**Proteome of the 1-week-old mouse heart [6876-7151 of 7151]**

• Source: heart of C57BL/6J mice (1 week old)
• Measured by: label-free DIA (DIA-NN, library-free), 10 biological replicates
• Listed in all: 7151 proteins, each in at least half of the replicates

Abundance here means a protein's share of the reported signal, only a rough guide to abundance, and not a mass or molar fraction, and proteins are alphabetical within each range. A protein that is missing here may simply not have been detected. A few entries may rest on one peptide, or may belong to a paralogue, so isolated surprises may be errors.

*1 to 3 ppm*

| Gene | Accession |
| --- | --- |
| Abca8b | Q8K440 |
| Apc | Q61315 |
| Banp | Q8VBU8 |
| Ccnd1 | P25322 |
| Cd55 | Q61475 |
| Cdc42ep3 | Q9CQC5 |
| Cdca8 | Q8BHX3 |
| Cebpz | P53569 |
| Col4a6 | B1AVK5 |
| Cwf19l2 | Q8BG79 |
| Faap100 | A2ACJ2 |
| Flcn | Q8QZS3 |
| Gab2 | Q9Z1S8 |
| Gm50478 | A0A494BB10 |
| Gskip | Q8BGR8 |
| Jund | P15066 |
| Khnyn | Q80U38 |
| Kif23 | E9Q5G3 |
| Map2k5 | Q9WVS7 |
| Mb21d2 | Q8C525 |
| Notch1 | Q01705 |
| Pcsk6 | F6XJP7 |
| Pgap4 | Q91YV9 |
| Phf21a | Q6ZPK0 |
| Pnpla2 | Q8BJ56 |
| Prex1 | Q69ZK0 |
| Pstpip2 | Q99M15 |
| Ptprb | B2RU80 |
| Rftn2 | Q8CHX7 |
| Scara3 | Q8C850 |
| Scyl3 | Q9DBQ7 |
| Sppl2a | Q9JJF9 |
| Tnfaip1 | O70479 |
| Trappc6a | Q78XR0 |
| Tti1 | Q91V83 |
| Zfand3 | Q497H0 |
| Zfp62 | Q8C827 |

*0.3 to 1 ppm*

| Gene name | Protein id |
| --- | --- |
| Aagab | Q8R2R3 |
| Abl1 | P00520 |
| Ackr3 | P56485 |
| Alg14 | Q9D081 |
| Ankrd52 | Q8BTI7 |
| Ap3m2 | Q8R2R9 |
| Ap4m1 | Q9JKC7 |
| Aplnr | Q9WV08 |
| Aptx | Q7TQC5 |
| Arhgef9 | Q3UTH8 |
| Asb10 | Q91ZT7 |
| Asf1b | Q9DAP7 |
| Atf2 | P16951 |
| Bach1 | P97302 |
| Bcl2l11 | O54918 |
| Bscl2 | Q9Z2E9 |
| Bud13 | Q8R149 |
| C1galt1 | Q9JJ06 |
| Caap1 | Q8VDY9 |
| Cacul1 | Q8R0X2 |
| Camlg | P49070 |
| Cartpt | P56388 |
| Cbx8 | Q9QXV1 |
| Ccdc126 | Q8BIS8 |
| Ccnl2 | Q9JJA7 |
| Cdca5 | Q9CPY3 |
| Cdk5rap2 | Q8K389 |
| Cdkl5 | Q3UTQ8 |
| Cenpi | Q8K1K4 |
| Chd6 | A3KFM7 |
| Chek1 | O35280 |
| Chpf2 | Q3UU43 |
| Chrm2 | Q9ERZ4 |
| Cmklr1 | P97468 |
| Cyb5d2 | Q5SSH8 |
| Cyp2s1 | Q9DBX6 |
| Dcaf12 | Q8BGZ3 |
| Ddx51 | Q6P9R1 |
| Ddx52 | Q8K301 |
| Ddx59 | Q9DBN9 |
| Dop1a | Q8BL99 |
| Dpcd | Q8BPA8 |
| E2f4 | Q8R0K9 |
| Emcn | Q9R0H2 |
| Emsy | Q8BMB0 |
| Epb41l5 | Q8BGS1 |
| Ercc2 | O08811 |
| Etnk1 | Q9D4V0 |
| Eva1b | Q8K2Y3 |
| Ezh2 | Q61188 |
| Fam104a | A2A6P4 |
| Fam118b | Q8C569 |
| Fam135a | Q6NS59 |
| Fam174a | Q9D3L0 |
| Fam221b | Q8C627 |
| Fam50b | Q9WTJ8 |
| Fbxo42 | Q6PDJ6 |
| Fbxo43 | Q8CDI2 |
| Fbxw17 | Q8CFE8 |
| Fem1b | Q9Z2G0 |
| Fitm2 | P59266 |
| Foxj2 | Q9ES18 |
| Foxj3 | Q8BUR3 |
| Foxk2 | Q3UCQ1 |
| Glt8d1 | Q6NSU3 |
| Gngt2 | Q61017 |
| Gnl3l | Q6PGG6 |
| Grk5 | Q8VEB1 |
| Gtpbp10 | Q8K013 |
| Hdac8 | Q8VH37 |
| Hecw2 | Q6I6G8 |
| Helz2 | E9QAM5 |
| Hmbox1 | Q8BJA3 |
| Ift81 | O35594 |
| Ighv5-16 | A0A075B5R0 |
| Ing1 | Q9QXV3 |
| Inip | Q3TXT3 |
| Inpp5e | Q9JII1 |
| Ints15 | Q8BGA7 |
| Iqgap3 | F8VQ29 |
| Jarid2 | Q62315 |
| Kank4 | Q6P9J5 |
| Kansl3 | A2RSY1 |
| Kdm5c | P41230 |
| Kifc3 | O35231 |
| Ldlr | P35951 |
| Lmo4 | P61969 |
| Lrrc14 | Q8VC16 |
| Lrrc14b | Q3UJB3 |
| Lrrc41 | Q8K1C9 |
| Mapda | Q80SY6 |
| Mapk7 | Q9WVS8 |
| Mapkap1 | Q8BKH7 |
| Med20 | Q9R0X0 |
| Med4 | Q9CQA5 |
| Mettl27 | Q8BGM4 |
| Mex3c | Q05A36 |
| Mia | Q61865 |
| Micu3 | Q9CTY5 |
| Mill2 | Q8HWE5 |
| Mlh1 | Q9JK91 |
| Mllt10 | O54826 |
| Mphosph6 | Q9D1Q1 |
| Mrtfa | Q8K4J6 |
| Mtfmt | Q9D799 |
| Mtfr1 | Q99MB2 |
| Mthfsl | L7N466 |
| Mtmr10 | Q7TPM9 |
| Mturn | Q8CGA4 |
| Myo9a | Q8C170 |
| N4bp3 | Q8C7U1 |
| Naa16 | Q9DBB4 |
| Naf1 | Q3UMQ8 |
| Ncoa1 | P70365 |
| Neil3 | Q8K203 |
| Nek1 | P51954 |
| Neurl2 | Q9D0S4 |
| Nfat5 | Q9WV30 |
| Nfatc2ip | O09130 |
| Nfx1 | B1AY10 |
| Nme6 | O88425 |
| Nol8 | Q3UHX0 |
| Nos1ap | Q9D3A8 |
| Notch2 | O35516 |
| Notch3 | Q61982 |
| Nsd3 | Q6P2L6 |
| Nsmce3 | Q9CPR8 |
| Nsun6 | Q7TS68 |
| Orc4 | O88708 |
| Osbpl10 | S4R1M9 |
| Osbpl5 | Q9ER64 |
| Pabpc6 | Q9D4E6 |
| Pask | Q8CEE6 |
| Pcnx3 | Q8VI59 |
| Pde4a | O89084 |
| Pear1 | Q8VIK5 |
| Pias4 | Q9JM05 |
| Pigbos1 | A0A5F8MPY0 |
| Pikfyve | Q9Z1T6 |
| Pla2g10 | Q9QXX3 |
| Plaur | P35456 |
| Prr14 | Q7TPN9 |
| Q5XFZ0 | Q5XFZ0 |
| Q8VCE4 | Q8VCE4 |
| Q9D9H8 | Q9D9H8 |
| Rab20 | P35295 |
| Ranbp6 | Q8BIV3 |
| Rbm45 | Q8BHN5 |
| Rell1 | Q8K2J7 |
| Rft1 | Q8C3B8 |
| Rgl1 | Q60695 |
| Rhoj | Q9ER71 |
| Rhoq | Q8R527 |
| Ric1 | Q69ZJ7 |
| Rnf135 | Q9CWS1 |
| Rnf34 | Q99KR6 |
| Rpusd2 | Q149F1 |
| Rufy2 | Q8R4C2 |
| Sav1 | Q8VEB2 |
| Sema4c | Q64151 |
| Sema4d | O09126 |
| Shprh | Q7TPQ3 |
| Slc1a4 | O35874 |
| Slc30a5 | Q8R4H9 |
| Slc35a2 | Q9R0M8 |
| Slc7a6 | Q8BGK6 |
| Slc9a7 | Q8BLV3 |
| Slx9 | P58468 |
| Smarca1 | Q6PGB8 |
| Smc5 | Q8CG46 |
| Snx13 | Q6PHS6 |
| Sp2 | Q9D2H6 |
| Spata2 | Q8K004 |
| Spen | Q62504 |
| Srf | Q9JM73 |
| Srfbp1 | Q9CZ91 |
| Srr | Q9QZX7 |
| Ssbp4 | Q3U4B1 |
| Ssh2 | Q5SW75 |
| Stradb | Q8K4T3 |
| Surf2 | P09926 |
| Sytl5 | Q80T23 |
| Taf1 | Q80UV9 |
| Tango6 | Q8C3S2 |
| Tbc1d7 | Q9D0K0 |
| Tcaf1 | Q8BNE1 |
| Tcf25 | Q8R3L2 |
| Tfdp1 | Q08639 |
| Tgfbrap1 | Q3UR70 |
| Tlk2 | O55047 |
| Tmem131 | O70472 |
| Tnrc6a | Q3UHK8 |
| Tor2a | Q8R1J9 |
| Trim27 | Q62158 |
| Trim35 | Q8C006 |
| Trim65 | Q8BFW4 |
| Tsen2 | Q6P7W5 |
| Tspoap1 | Q7TNF8 |
| Tuba3a | P05214 |
| Tulp3 | O88413 |
| Tyw3 | Q8BSA9 |
| Unc13d | B2RUP2 |
| Urb1 | Q571H0 |
| Utp11 | Q9CZJ1 |
| Vangl1 | Q80Z96 |
| Ybx2 | Q9Z2C8 |
| Zbtb1 | Q91VL9 |
| Zfand5 | O88878 |
| Zfyve9 | A2A8R0 |
| Zkscan16 | A2ALW2 |
| Znf219 | Q6IQX8 |
| Znf280d | Q68FE8 |
| Znf281 | Q99LI5 |
| Znf385a | Q8VD12 |

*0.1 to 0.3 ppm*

| Gene | Accession |
| --- | --- |
| Aurka | P97477 |
| Borcs8 | Q9D6Y4 |
| Cep250 | Q60952 |
| Clock | O08785 |
| Ddr1 | Q03146 |
| Dhx40 | Q6PE54 |
| Fam118a | Q91YN1 |
| Fbxl8 | Q8CIG9 |
| Hps5 | P59438 |
| Kdm4b | Q91VY5 |
| Mthfr | Q9WU20 |
| Rad17 | Q6NXW6 |
| Supt3 | Q8BVY4 |
| Tas2r123 | P59528 |
| Tepsin | Q3U3N6 |
| Terf1 | P70371 |
| Traf3 | Q60803 |
| Vav2 | Q60992 |
| Wtip | Q7TQJ8 |
| Yaf2 | Q99LW6 |
| Zdhhc21 | Q9D270 |
| Zfp644 | E9QA22 |
| Znf276 | Q8CE64 |

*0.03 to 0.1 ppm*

| Gene | Protein id |
| --- | --- |
| Agtpbp1 | Q641K1 |
| Tceal8 | Q9CZY2 |